## Bromo domain-containing protein (ATAD2), Gallus gallus

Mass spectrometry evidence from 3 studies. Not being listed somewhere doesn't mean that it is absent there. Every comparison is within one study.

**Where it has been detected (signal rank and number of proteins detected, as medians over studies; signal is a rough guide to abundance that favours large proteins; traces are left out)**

  bursa of Fabricius (Gallus gallus with Reticuloendotheliosis virus) — rank 1200 of 5600 (1 study)
  DT40 cells — rank 2900 of 6100 (1 study)
  chondrogenic micromass culture — rank 3300 of 5900 (1 study)

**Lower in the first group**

  chondrogenic micromass cultures from chicken embryonic limb bud chondroprogenitor cells | day 15 vs day 1 of chondrogenic culture | quantified only in Day 1 (n=3)